# eif-2Bgamma – Translation initiation factor eIF2B subunit gamma in Caenorhabditis elegans

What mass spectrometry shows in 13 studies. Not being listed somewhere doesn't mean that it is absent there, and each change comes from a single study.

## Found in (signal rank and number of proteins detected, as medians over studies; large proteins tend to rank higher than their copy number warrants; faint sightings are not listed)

whole animal: #2200 of 5000 (3 studies, 2000 to 2600)
L4 larva: #2500 of 6000 (1 study)
whole body: #2900 of 5200 (5 studies, 2200 to 3500)
whole organism: #2700 of 4100 (4 studies, 1300 to 3200)
young adult: #3300 of 5400 (1 study)